# Luc7-like protein 3 (LUC7L3) in Bos taurus

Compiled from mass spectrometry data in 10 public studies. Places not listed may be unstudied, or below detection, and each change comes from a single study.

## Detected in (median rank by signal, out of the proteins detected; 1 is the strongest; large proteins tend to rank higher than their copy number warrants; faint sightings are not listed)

testis: no. 1100 of 4400 (1 study)
MDBK cells (Bos taurus with Caprine alphaherpesvirus 1): no. 980 of 3100 (1 study)
MDBK cells: no. 980 of 3100 (1 study)
blastocyst: no. 880 of 2200 (2 studies, 520 to 1200)
peripheral blood lymphocytes: no. 1100 of 1900 (1 study)
cumulus cells: no. 1300 of 2100 (1 study)
granulosa cells: no. 2000 of 4100 (1 study)
myoblasts: no. 2600 of 4800 (1 study)
arcuate nucleus: no. 3000 of 4300 (1 study)

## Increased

blastocyst vs 8-12 cell stage — pools of 4 in vivo-developed embryos from Holstein donor cows — 8.1-fold (n=4)